**RAD50 (Zinc-hook domain-containing protein), Gallus gallus [F1NEG1]**

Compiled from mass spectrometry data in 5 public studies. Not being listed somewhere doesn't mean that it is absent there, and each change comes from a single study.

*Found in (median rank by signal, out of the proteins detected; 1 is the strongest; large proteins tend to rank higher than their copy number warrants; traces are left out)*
chondrogenic micromass culture; #1400 of 5900 (1 study)
bursa of Fabricius (Gallus gallus with Reticuloendotheliosis virus); #1400 of 5600 (1 study)
midbrain; #1700 of 5800 (1 study)
DT40 cells; #2100 of 6100 (1 study)
brain; #3900 of 6300 (1 study)